== 2-Hydroxytetradecanoic acid ==

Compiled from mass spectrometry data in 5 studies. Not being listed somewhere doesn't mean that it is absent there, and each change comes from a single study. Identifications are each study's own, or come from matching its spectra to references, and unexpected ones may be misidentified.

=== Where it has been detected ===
- feces (Homo sapiens); 2 studies
- whole animal (Caenorhabditis elegans); 1 study
- liver (Mus musculus); 1 study
- embryonic cerebrospinal fluid (Mus musculus); 1 study
- blood serum (Mus musculus); 1 study